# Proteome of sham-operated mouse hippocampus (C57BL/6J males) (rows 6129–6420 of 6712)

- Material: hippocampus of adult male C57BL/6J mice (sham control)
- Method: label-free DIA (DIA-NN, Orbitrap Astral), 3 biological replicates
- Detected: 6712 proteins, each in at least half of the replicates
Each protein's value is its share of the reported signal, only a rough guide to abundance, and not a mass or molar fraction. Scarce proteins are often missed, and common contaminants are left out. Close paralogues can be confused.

Threonylcarbamoyladenosine tRNA methylthiotransferase (Cdkal1) [Q91WE6]: 4.9 ppm; Protein ELYS (Ahctf1) [Q8CJF7]: 4.9 ppm; Dual specificity mitogen-activated protein kinase kinase 5 (Map2k5) [Q9WVS7]: 4.9 ppm; CMP-N-acetylneuraminate-beta-galactosamide-alpha-2,3-sialyltransferase 2 (St3gal2) [Q11204]: 4.9 ppm; Intraflagellar transport protein 27 homolog (Ift27) [Q9D0P8]: 4.9 ppm; Protein max (Max) [P28574]: 4.9 ppm; Perilipin-4 (Plin4) [O88492]: 4.9 ppm; Pre-mRNA-processing factor 39 (Prpf39) [Q8K2Z2]: 4.9 ppm; MAGE family member E2 (Magee2) [Q52KG3]: 4.8 ppm; Serine/threonine-protein kinase 3 (Stk3) [Q9JI10]: 4.8 ppm, detected in 2 of 3; 60S ribosome subunit biogenesis protein NIP7 homolog (Nip7) [Q9CXK8]: 4.8 ppm; Semaphorin-6D (Sema6d) [Q76KF0]: 4.8 ppm; UDP-glucuronic acid decarboxylase 1 (Uxs1) [Q91XL3]: 4.8 ppm; Zinc finger protein 219 (Znf219) [Q6IQX8]: 4.8 ppm; Esterase OVCA2 (Ovca2) [Q9D7E3]: 4.8 ppm; Adiponectin (Adipoq) [Q60994]: 4.8 ppm; Apolipoprotein A-II (Apoa2) [P09813]: 4.8 ppm; Collagen alpha-1(XII) chain (Col12a1) [Q60847]: 4.8 ppm, detected in 2 of 3; Ankyrin repeat domain-containing protein 40 (Ankrd40) [Q5SUE8]: 4.8 ppm; Large ribosomal subunit protein bL34m (Mrpl34) [Q99N91]: 4.8 ppm; AP-5 complex subunit zeta-1 (Ap5z1) [Q3U829]: 4.8 ppm; Anti-lox-1 15C4 light chain (A0A097PUG4): 4.8 ppm; Testican-3 (Spock3) [Q8BKV0]: 4.8 ppm; Torsin-1A-interacting protein 2 (Tor1aip2) [Q8BYU6]: 4.8 ppm; Leucine rich repeat containing 10B (Lrrc10b) [G3XA50]: 4.8 ppm; GDP-fucose protein O-fucosyltransferase 4 (Fut11) [Q8BHC9]: 4.8 ppm; Transducin-like enhancer protein 3 (Tle3) [Q08122]: 4.8 ppm; Complex III assembly factor LYRM7 (Lyrm7) [Q9DA03]: 4.8 ppm; Paraneoplastic antigen-like protein 8A (Pnma8a) [Q80VM8]: 4.7 ppm.
Rho GTPase-activating protein 17 (Arhgap17) [Q3UIA2]: 4.7 ppm; Distal membrane-arm assembly complex protein 2 (Dmac2) [Q9D7K5]: 4.7 ppm; Integrator complex subunit 9 (Ints9) [Q8K114]: 4.7 ppm; Mediator of RNA polymerase II transcription subunit 17 (Med17) [Q8VCD5]: 4.7 ppm; Anoctamin-3 (Ano3) [A2AHL1]: 4.7 ppm; Integrin alpha-4 (Itga4) [Q00651]: 4.7 ppm, detected in 2 of 3; Malignant fibrous histiocytoma-amplified sequence 1 homolog (Mfhas1) [Q3V1N1]: 4.7 ppm; AP-4 complex subunit sigma-1 (Ap4s1) [Q9WVL1]: 4.7 ppm; Gamma-aminobutyric acid receptor subunit gamma-1 (Gabrg1) [Q9R0Y8]: 4.7 ppm; POU domain, class 3, transcription factor 1 (Pou3f1/Pou3f2/Pou3f3) [P21952]: 4.7 ppm, detected in 2 of 3; Zinc finger MYM-type protein 4 (Zmym4) [A2A791]: 4.7 ppm; Matrilin-2 (Matn2) [O08746]: 4.7 ppm; Cytokine receptor-like factor 3 (Crlf3) [Q9Z2L7]: 4.7 ppm; Reticulon-2 (Rtn2) [O70622]: 4.7 ppm; Transducin-like enhancer protein 1 (Tle1) [Q62440]: 4.7 ppm; Protein C1orf43 homolog (Q8R092): 4.7 ppm; SLIT and NTRK-like protein 4 (Slitrk4) [Q810B8]: 4.7 ppm; ATP-binding cassette sub-family D member 1 (Abcd1) [P48410]: 4.7 ppm; Sorting nexin-11 (Snx11) [Q91WL6]: 4.7 ppm; Gap junction gamma-2 protein (Gjc2) [Q8BQU6]: 4.7 ppm; Fructose-bisphosphate aldolase B (Aldob) [Q91Y97]: 4.6 ppm, detected in 2 of 3; Protein fem-1 homolog A-A (Fem1aa) [Q9Z2G1]: 4.6 ppm; Glycerol-3-phosphate acyltransferase 1, mitochondrial (Gpam) [Q61586]: 4.6 ppm; ADP-ribosylation factor-binding protein GGA2 (Gga2) [Q6P5E6]: 4.6 ppm; Roquin-1 (Rc3h1) [Q4VGL6]: 4.6 ppm; Proton-transporting V-type ATPase complex assembly regulator TMEM9 (Tmem9) [Q9CR23]: 4.6 ppm; Thioredoxin domain-containing protein 16 (Txndc16) [Q7TN22]: 4.6 ppm; Aldehyde oxidase 1 (Aox1) [O54754]: 4.6 ppm; Leucine-rich repeat-containing protein 75A (Lrrc75a) [Q7TSF4]: 4.6 ppm.
Dixin (Dixdc1) [Q80Y83]: 4.6 ppm; Odorant-binding protein 1a (Obp1a) [Q9D3H2]: 4.6 ppm, detected in 2 of 3; Tissue alpha-L-fucosidase (Fuca1) [Q99LJ1]: 4.6 ppm; RAS guanyl-releasing protein 2 (Rasgrp2) [Q9QUG9]: 4.6 ppm; Guanylate cyclase soluble subunit alpha-1 (Gucy1a1) [Q9ERL9]: 4.6 ppm; DENN domain-containing protein 4C (Dennd4c) [A6H8H2]: 4.6 ppm; Sulfiredoxin-1 (Srxn1) [Q9D975]: 4.6 ppm; Lysine-specific demethylase 2A (Kdm2a) [P59997]: 4.6 ppm; Cingulin-like protein 1 (Cgnl1) [Q6AW69]: 4.6 ppm; Nesprin-2 (Syne2) [Q6ZWQ0]: 4.6 ppm; Phytanoyl-CoA dioxygenase, peroxisomal (Phyh) [O35386]: 4.6 ppm; Proteasome activator complex subunit 4 (Psme4) [Q5SSW2]: 4.6 ppm; RCC1 and BTB domain-containing protein 2 (Rcbtb2) [Q99LJ7]: 4.6 ppm; Aryl hydrocarbon receptor nuclear translocator 2 (Arnt2) [Q61324]: 4.6 ppm; Sodium/myo-inositol cotransporter (Slc5a3) [Q9JKZ2]: 4.6 ppm; Fractalkine (Cx3cl1) [O35188]: 4.6 ppm; Immunoglobulin superfamily containing leucine-rich repeat protein (Islr) [Q6GU68]: 4.6 ppm; Neuropilin and tolloid-like protein 2 (Neto2) [Q8BNJ6]: 4.5 ppm; Ribosomal RNA processing protein 1 homolog A (Rrp1) [P56183]: 4.5 ppm; Terminal uridylyltransferase 7 (Tut7) [Q5BLK4]: 4.5 ppm; ICOS ligand (Icoslg) [Q9JHJ8]: 4.5 ppm; DNA-binding protein SATB1 (Satb1) [Q60611]: 4.5 ppm; NEDD4-like E3 ubiquitin-protein ligase WWP2 (Wwp2) [Q9DBH0]: 4.5 ppm; Tetratricopeptide repeat protein 4 (Ttc4) [Q8R3H9]: 4.5 ppm, detected in 2 of 3; Dol-P-Glc:Glc(2)Man(9)GlcNAc(2)-PP-Dol alpha-1,2-glucosyltransferase (Alg10b) [Q3UGP8]: 4.5 ppm; Mediator of RNA polymerase II transcription subunit 24 (Med24) [Q99K74]: 4.5 ppm; Ring finger protein 113A2 (Rnf113a2) [Q14B01]: 4.5 ppm; DNA ligase 3 (Lig3) [P97386]: 4.5 ppm; Immunoglobulin kappa variable 4-57 (Igkv4-57) [A0A0A6YYE7]: 4.5 ppm.
Calcipressin-2 (Rcan2) [Q9JHG2]: 4.5 ppm; DnaJ homolog subfamily C member 15 (Dnajc15) [Q78YY6]: 4.5 ppm; RNA polymerase-associated protein LEO1 (Leo1) [Q5XJE5]: 4.5 ppm; SUN domain-containing protein 1 (Sun1) [Q9D666]: 4.5 ppm; Bifunctional methylenetetrahydrofolate dehydrogenase/cyclohydrolase 2, mitochondrial (Mthfd2l) [D3YZG8]: 4.5 ppm; Cytochrome b5 reductase 4 (Cyb5r4) [Q3TDX8]: 4.5 ppm; Dyslexia-associated protein KIAA0319 homolog (Kiaa0319) [Q5SZV5]: 4.5 ppm; Protein CBFA2T3 (Cbfa2t3/Cbfa2t2/Runx1t1) [O54972]: 4.5 ppm; TBC1 domain family member 20 (Tbc1d20) [Q9D9I4]: 4.4 ppm; Chromodomain-helicase-DNA-binding protein 8 (Chd8) [Q09XV5]: 4.4 ppm; Leucine-zipper-like transcriptional regulator 1 (Lztr1) [Q9CQ33]: 4.4 ppm; Kelch-like 5 (Klhl5) [E9Q1L2]: 4.4 ppm; Nuclear factor NF-kappa-B p105 subunit (Nfkb1) [P25799]: 4.4 ppm; Exosome complex component MTR3 (Exosc6) [Q8BTW3]: 4.4 ppm; CXADR-like membrane protein (Clmp) [Q8R373]: 4.4 ppm; Protein FAM185A (Fam185a) [Q7TPD2]: 4.4 ppm; Aldehyde dehydrogenase family 16 member A1 (Aldh16a1) [Q571I9]: 4.4 ppm; B-TFIID TATA-box binding protein associated factor 1 (Btaf1) [E9QAE3]: 4.4 ppm; DENN domain containing 4A (Dennd4a) [E9Q8V6]: 4.4 ppm; T-complex protein 1 subunit zeta-2 (Cct6b) [Q61390]: 4.4 ppm; GRAM domain-containing protein 4 (Gramd4) [Q8CB44]: 4.4 ppm; EKC/KEOPS complex subunit Tp53rkb (Tp53rkb) [Q99PW4]: 4.4 ppm, detected in 2 of 3; AN1-type zinc finger protein 6 (Zfand6) [Q9DCH6]: 4.4 ppm; Nitric oxide synthase-interacting protein (Nosip) [Q9D6T0]: 4.4 ppm; Amyloid beta precursor protein binding family B member 2 (Apbb2) [Q9DBR4]: 4.4 ppm; Bromodomain PHD finger transcription factor (Bptf) [A2A654]: 4.4 ppm; Centriolar coiled-coil protein of 110 kDa (Ccp110) [Q7TSH4]: 4.4 ppm; Metabotropic glutamate receptor 8 (Grm8) [P47743]: 4.4 ppm; Semaphorin-6B (Sema6b) [O54951]: 4.4 ppm.
Snf2-related CREBBP activator protein (Gm42715) [A0A087WNL7]: 4.4 ppm; Dehydrogenase/reductase SDR family member 13 (Dhrs13) [Q5SS80]: 4.4 ppm; Anoctamin-10 (Ano10) [Q8BH79]: 4.4 ppm; Cyclin-K (Ccnk) [O88874]: 4.4 ppm; Gem-associated protein 4 (Gemin4) [Q3URX8]: 4.4 ppm; Midasin (Mdn1) [A2ANY6]: 4.4 ppm; EKC/KEOPS complex subunit Lage3 (Lage3) [Q9CR70]: 4.4 ppm; CBY1-interacting BAR domain-containing protein 1 (Cibar1) [Q8BP22]: 4.3 ppm; Proteasome subunit beta type-10 (Psmb10) [O35955]: 4.3 ppm; Neurogenic locus notch homolog protein 2 (Notch2) [O35516]: 4.3 ppm; Ankyrin repeat domain-containing protein SOWAHB (Sowahb) [Q8BZW2]: 4.3 ppm; Mitochondrial mRNA pseudouridine synthase Rpusd3 (Rpusd3) [Q14AI6]: 4.3 ppm; REST corepressor 1 (Rcor1) [Q8CFE3]: 4.3 ppm; Platelet endothelial cell adhesion molecule (Pecam1) [Q08481]: 4.3 ppm; Bromodomain-containing protein 3 (Brd3) [Q8K2F0]: 4.3 ppm; Mediator of RNA polymerase II transcription subunit 16 (Med16) [Q6PGF3]: 4.3 ppm; La-related protein 4B (Larp4b) [Q6A0A2]: 4.3 ppm, detected in 2 of 3; DNA repair protein XRCC1 (Xrcc1) [Q60596]: 4.3 ppm; Carboxypeptidase N subunit 2 (Cpn2) [Q9DBB9]: 4.3 ppm; Gasdermin-A (Gsdma) [Q9EST1]: 4.3 ppm; Replication factor C subunit 2 (Rfc2) [Q9WUK4]: 4.3 ppm; Growth factor receptor-bound protein 10 (Grb10) [Q60760]: 4.3 ppm; Serine/threonine-protein kinase ULK1 (Ulk1) [O70405]: 4.3 ppm; Intraflagellar transport protein 122 homolog (Ift122) [Q6NWV3]: 4.3 ppm; Pre-mRNA-splicing factor SYF2 (Syf2) [Q9D198]: 4.3 ppm; Programmed cell death protein 2 (Pdcd2) [P46718]: 4.3 ppm; Coiled-coil domain-containing protein 120 (Ccdc120) [A2AEV7]: 4.3 ppm; Carbonic anhydrase 12 (Ca12) [Q8CI85]: 4.3 ppm; BBSome complex member BBS7 (Bbs7) [Q8K2G4]: 4.3 ppm.
Kinase (Itpkb) [B2RXC2]: 4.3 ppm, detected in 2 of 3; Acyl-CoA dehydrogenase family member 10 (Acad10) [Q8K370]: 4.2 ppm, detected in 2 of 3; Diacylglycerol O-acyltransferase 1 (Dgat1) [Q9Z2A7]: 4.2 ppm, detected in 2 of 3; Male-specific lethal 1 homolog (Msl1) [Q6PDM1]: 4.2 ppm; Squalene synthase (Fdft1) [P53798]: 4.2 ppm; Zinc finger protein 385A (Znf385a) [Q8VD12]: 4.2 ppm, detected in 2 of 3; Tetraspanin-5 (Tspan5) [P62080]: 4.2 ppm; Ankyrin repeat domain-containing protein 49 (Ankrd49) [Q8VE42]: 4.2 ppm; Protein arginine N-methyltransferase 3 (Prmt3) [Q922H1]: 4.2 ppm; Vacuolar fusion protein MON1 homolog B (Mon1b) [Q8BMQ8]: 4.2 ppm; Polypeptide N-acetylgalactosaminyltransferase (Galnt9) [G3X942]: 4.2 ppm; Synaptotagmin-like protein 5 (Sytl5) [Q80T23]: 4.2 ppm; Protein bicaudal D homolog 1 (Bicd1) [Q8BR07]: 4.2 ppm, detected in 2 of 3; Intraflagellar transport protein 172 homolog (Ift172) [Q6VH22]: 4.2 ppm; c-Myc-binding protein (Mycbp) [Q9EQS3]: 4.2 ppm; Sodium-coupled neutral amino acid symporter 1 (Slc38a1) [Q8K2P7]: 4.2 ppm; Tyrosine-protein phosphatase non-receptor type 13 (Ptpn13) [Q64512]: 4.2 ppm; Proton-coupled zinc antiporter SLC30A5 (Slc30a5) [Q8R4H9]: 4.1 ppm; Bridging integrator 2 (Bin2) [D3Z6Q9]: 4.1 ppm; Cell surface hyaluronidase (Cemip2) [Q5FWI3]: 4.1 ppm; Ribosome biogenesis protein BRX1 homolog (Brix1) [Q9DCA5]: 4.1 ppm; Bromodomain-containing protein 9 (Brd9) [Q3UQU0]: 4.1 ppm; TATA element modulatory factor (Tmf1) [B9EKI3]: 4.1 ppm; Synaptojanin-2 (Synj2) [Q9D2G5]: 4.1 ppm; NIPA-like protein 3 (Nipal3) [Q8BGN5]: 4.1 ppm, detected in 2 of 3; Glucose-fructose oxidoreductase domain-containing protein 2 (Gfod2) [Q9CYH5]: 4.1 ppm; Rho-related BTB domain-containing protein 2 (Rhobtb2) [Q91V93]: 4.1 ppm; Exosome complex component CSL4 (Exosc1) [Q9DAA6]: 4.1 ppm; Pentatricopeptide repeat-containing protein 1, mitochondrial (Ptcd1) [Q8C2E4]: 4.1 ppm.
Cyclin-Y-like protein 1 (Ccnyl1) [D3YUJ3]: 4.1 ppm; Sulfhydryl oxidase 2 (Qsox2) [Q3TMX7]: 4.1 ppm; Macrophage colony-stimulating factor 1 receptor (Csf1r) [P09581]: 4.1 ppm; Mesoderm-specific transcript protein (Mest) [Q07646]: 4.1 ppm; Sodium-dependent multivitamin transporter (Slc5a6) [Q5U4D8]: 4.1 ppm; Dual specificity tyrosine-phosphorylation-regulated kinase 1B (Dyrk1b) [Q9Z188]: 4.1 ppm; PH domain leucine-rich repeat-containing protein phosphatase 2 (Phlpp2) [Q8BXA7]: 4.1 ppm; Ankyrin repeat domain-containing protein 13C (Ankrd13c) [Q3UX43]: 4.1 ppm; ATP-dependent RNA helicase DDX25 (Ddx25) [Q9QY15]: 4.1 ppm; Cohesin subunit SA-1 (Stag1) [Q9D3E6]: 4.1 ppm; GPI ethanolamine phosphate transferase 3, catalytic subunit (Pigo) [Q9JJI6]: 4.1 ppm; Polypyrimidine tract-binding protein 3 (Ptbp3) [Q8BHD7]: 4 ppm; Immunoglobulin superfamily member 3 (Igsf3) [Q6ZQA6]: 4 ppm; Kazrin (Kazn) [Q69ZS8]: 4 ppm; Iodotyrosine deiodinase 1 (Iyd) [Q9DCX8]: 4 ppm; Poly [ADP-ribose] polymerase tankyrase-1 (Tnks) [Q6PFX9]: 4 ppm; Lysophospholipid acyltransferase 5 (Lpcat3) [Q91V01]: 4 ppm, detected in 2 of 3; Cadherin-3 (Cdh3) [P10287]: 4 ppm, detected in 2 of 3; Transforming growth factor beta-2 proprotein (Tgfb2) [P27090]: 4 ppm; Stathmin-4 (Stmn4) [P63042]: 4 ppm, detected in 2 of 3; Fibronectin type-III domain-containing protein 3A (Fndc3a) [Q8BX90]: 4 ppm; Glutamate receptor ionotropic, kainate 5 (Grik5) [Q61626]: 4 ppm, detected in 2 of 3; Coiled-coil domain-containing protein 85C (Ccdc85c) [E9Q6B2]: 4 ppm, detected in 2 of 3; Serine/threonine-protein kinase 38 (Stk38) [Q91VJ4]: 4 ppm; WD repeat, SAM and U-box domain-containing protein 1 (Wdsub1) [Q9D0I6]: 4 ppm; Nuclear distribution protein nudE homolog 1 (Nde1) [Q9CZA6]: 4 ppm; Selenoprotein S (Selenos) [Q9BCZ4]: 4 ppm; FYVE and coiled-coil domain-containing protein 1 (Fyco1) [Q8VDC1]: 4 ppm; von Hippel-Lindau disease tumor suppressor (Vhl) [P40338]: 4 ppm.
SH3 domain-containing protein 19 (Sh3d19) [Q91X43]: 4 ppm; RING finger protein 112 (Rnf112) [Q96DY5]: 4 ppm; Mediator of RNA polymerase II transcription subunit 1 (Med1) [Q925J9]: 3.9 ppm; General transcription factor 3C polypeptide 2 (Gtf3c2) [Q8BL74]: 3.9 ppm; D-2-hydroxyglutarate dehydrogenase, mitochondrial (D2hgdh) [Q8CIM3]: 3.9 ppm; Histone-lysine N-methyltransferase NSD3 (Nsd3) [Q6P2L6]: 3.9 ppm; Arylsulfatase G (Arsg) [Q3TYD4]: 3.9 ppm; Voltage-gated inwardly rectifying potassium channel KCNH7 (Kcnh7) [Q9ER47]: 3.9 ppm; cGMP-dependent protein kinase 2 (Prkg2) [Q61410]: 3.9 ppm; Transmembrane protein 242 (Tmem242) [Q8VCR3]: 3.9 ppm; Lariat debranching enzyme (Dbr1) [Q923B1]: 3.9 ppm; E3 ubiquitin-protein ligase TRIM35 (Trim35) [Q8C006]: 3.9 ppm; N-acylglucosamine 2-epimerase (Renbp) [P82343]: 3.9 ppm, detected in 2 of 3; SWI/SNF-related matrix-associated actin-dependent regulator of chromatin subfamily A containing DEAD/H box 1 (Smarcad1) [Q04692]: 3.9 ppm, detected in 2 of 3; RNA helicase (Dhx16) [G3X8X0]: 3.9 ppm; Ceramide glucosyltransferase (Ugcg) [O88693]: 3.9 ppm; Phosphatidylinositol polyphosphate 5-phosphatase type IV (Inpp5e) [Q9JII1]: 3.9 ppm; Kelch domain-containing protein 7A (Klhdc7a) [A2APT9]: 3.9 ppm; RDD domain-containing protein (Fam8a1) [Q3TBV3]: 3.9 ppm; Wings apart-like protein homolog (Wapl) [Q65Z40]: 3.9 ppm; Transcriptional repressor NF-X1 (Nfx1) [B1AY10]: 3.9 ppm; Proteasome assembly chaperone 4 (Psmg4) [P0C7N9]: 3.9 ppm; tRNA (guanine(27)-N(2))-dimethyltransferase (Trmt1l) [A2RSY6]: 3.9 ppm, detected in 2 of 3; Protein kinase C theta type (Prkcq) [Q02111]: 3.9 ppm; Regulator of G-protein signaling 3 (Rgs3) [Q9DC04]: 3.9 ppm; Glycerophosphodiester phosphodiesterase domain-containing protein 5 (Gdpd5) [Q640M6]: 3.9 ppm, detected in 2 of 3; FERM domain-containing protein 5 (Frmd5) [Q6P5H6]: 3.9 ppm; Cyclin-dependent kinase inhibitor 1B (Cdkn1b) [P46414]: 3.8 ppm; DDB1- and CUL4-associated factor 1 (Dcaf1) [Q80TR8]: 3.8 ppm.
Transmembrane protein 135 (Tmem135) [Q9CYV5]: 3.8 ppm, detected in 2 of 3; Early estrogen-induced gene 1 protein (Eeig1) [Q78T81]: 3.8 ppm, detected in 2 of 3; A-kinase anchor protein 1, mitochondrial (Akap1) [O08715]: 3.8 ppm; BTB/POZ domain-containing protein 9 (Btbd9) [Q8C726]: 3.8 ppm; tRNA (cytosine(72)-C(5))-methyltransferase NSUN6 (Nsun6) [Q7TS68]: 3.8 ppm; Protein FAM110B (Fam110b) [Q8C739]: 3.8 ppm; Hect domain and RLD 3 (Herc3) [A6H6S0]: 3.8 ppm; Integrator complex subunit 8 (Ints8) [Q80V86]: 3.8 ppm; Large ribosomal subunit protein mL66 (Mrps18a) [Q99N85]: 3.8 ppm; tRNA-queuosine alpha-mannosyltransferase (Gtdc1) [Q8BW56]: 3.8 ppm; TGF-beta-activated kinase 1 and MAP3K7-binding protein 3 (Tab3) [Q571K4]: 3.8 ppm; Telomeric repeat-binding factor 2 (Terf2) [O35144]: 3.8 ppm; Phosphopantothenoylcysteine decarboxylase (Ppcdc) [Q8BZB2]: 3.8 ppm; Hdc homolog, cell cycle regulator (Heca) [Q3V1N5]: 3.8 ppm; Integrin alpha-5 (Itga5) [P11688]: 3.8 ppm; Myocyte-specific enhancer factor 2A (Mef2a) [Q60929]: 3.8 ppm; Nuclear factor 1 A-type (Nfia) [Q02780]: 3.8 ppm; Nectin-3 (Nectin3) [Q9JLB9]: 3.8 ppm; Neutral ceramidase (Asah2) [Q9JHE3]: 3.8 ppm; Band 4.1-like protein 5 (Epb41l5) [Q8BGS1]: 3.7 ppm; Pre-mRNA-splicing factor CWC22 homolog (Cwc22) [Q8C5N3]: 3.7 ppm; Carbohydrate deacetylase (Ydjc) [Q14BV6]: 3.7 ppm; Ribonuclease H2 subunit C (Rnaseh2c) [Q9CQ18]: 3.7 ppm, detected in 2 of 3; Integrin beta-1-binding protein 1 (Itgb1bp1) [O35671]: 3.7 ppm; Death domain-containing protein CRADD (Cradd) [O88843]: 3.7 ppm, detected in 2 of 3; Ribosomal RNA-processing protein 7 homolog A (Rrp7a) [Q9D1C9]: 3.7 ppm; Transmembrane protein 47 (Tmem47) [Q9JJG6]: 3.7 ppm, detected in 2 of 3; Sodium-dependent neutral amino acid transporter B(0)AT2 (Slc6a15) [Q8BG16]: 3.7 ppm; Microtubule cross-linking factor 2 (Mtcl2) [E1U8D0]: 3.7 ppm.
Short transient receptor potential channel 4-associated protein (Trpc4ap) [Q9JLV2]: 3.7 ppm; Nucleoredoxin (Nxn) [P97346]: 3.7 ppm; ATP-dependent RNA helicase DDX3Y (Ddx3y) [Q62095]: 3.7 ppm; Serine hydroxymethyltransferase, cytosolic (Shmt1) [P50431]: 3.7 ppm, detected in 2 of 3; LIM domain and actin-binding protein 1 (Lima1) [Q9ERG0]: 3.7 ppm; Serine/threonine-protein kinase Nek1 (Nek1) [P51954]: 3.7 ppm; Myeloid leukemia factor 1 (Mlf1) [Q9QWV4]: 3.7 ppm; Dihydropyrimidine dehydrogenase [NADP(+)] (Dpyd) [Q8CHR6]: 3.7 ppm; Adenosine 3'-phospho 5'-phosphosulfate transporter 1 (Slc35b2) [Q91ZN5]: 3.7 ppm; SLAIN motif-containing protein 2 (Slain2) [Q8CI08]: 3.7 ppm; ATP-binding cassette sub-family C member 4 (Abcc4) [E9Q236]: 3.7 ppm; Bystin (Bysl) [O54825]: 3.7 ppm; Dystrophin-related protein 2 (Drp2) [Q05AA6]: 3.7 ppm; N(6)-adenosine-methyltransferase catalytic subunit METTL3 (Mettl3) [Q8C3P7]: 3.7 ppm; CAP-Gly domain-containing linker protein 4 (Clip4) [Q8CI96]: 3.7 ppm; Guanine nucleotide exchange factor VAV3 (Vav3) [Q9R0C8]: 3.7 ppm; Integrator complex subunit 13 (IntS13) [Q8QZV7]: 3.7 ppm; WD repeat and FYVE domain-containing protein 2 (Wdfy2) [Q8BUB4]: 3.7 ppm; CST complex subunit CTC1 (Ctc1) [Q5SUQ9]: 3.7 ppm; Dehydrogenase/reductase SDR family member 6 (Bdh2) [Q8JZV9]: 3.7 ppm; 2-(3-amino-3-carboxypropyl)histidine synthase subunit 1 (Dph1) [Q5NCQ5]: 3.7 ppm; YTH domain-containing family protein 2 (Ythdf2) [Q91YT7]: 3.6 ppm; AP-4 complex accessory subunit RUSC1 (Rusc1) [Q8BG26]: 3.6 ppm; Integrator complex subunit 6 (Ints6) [Q6PCM2]: 3.6 ppm; RNA-binding protein 12B-B (Rbm12b2) [Q66JV4]: 3.6 ppm; Plasma kallikrein (Klkb1) [P26262]: 3.6 ppm; CDK5 and ABL1 enzyme substrate 1 (Cables1) [Q9ESJ1]: 3.6 ppm; Histone-lysine N-methyltransferase SETD1B (Setd1b) [Q8CFT2]: 3.6 ppm, detected in 2 of 3; Tubulin beta-1 chain (Tubb1) [A2AQ07]: 3.6 ppm.
Vesicular acetylcholine transporter (Slc18a3) [O35304]: 3.6 ppm; Diphthine--ammonia ligase (Dph6) [Q9CQ28]: 3.6 ppm.